# Megalin, Megalin, isoform A in Drosophila melanogaster

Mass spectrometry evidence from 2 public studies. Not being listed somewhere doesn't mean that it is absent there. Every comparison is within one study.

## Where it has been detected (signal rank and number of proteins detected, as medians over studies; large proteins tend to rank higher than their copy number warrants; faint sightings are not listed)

- female reproductive tract [#410 of 1700 (1 study)]
- male accessory gland [#500 of 1500 (1 study)]
- whole body [#1300 of 3100 (1 study)]